ZEAMMB73_Zm00001d045577, 60S ribosomal protein L9-1 in Zea mays

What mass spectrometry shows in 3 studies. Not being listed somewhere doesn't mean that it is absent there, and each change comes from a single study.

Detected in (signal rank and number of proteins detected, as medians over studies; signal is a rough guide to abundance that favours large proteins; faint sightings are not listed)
- root (Zea mays with Herbaspirillum seropedicae)  no. 300 of 1000 (1 study)
- embryo  no. 940 of 1700 (1 study)

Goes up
- water stress vs well-watered — leaves of drought-sensitive popcorn inbred line L61 (Zea mays var. everta) — 2.2x (n=3)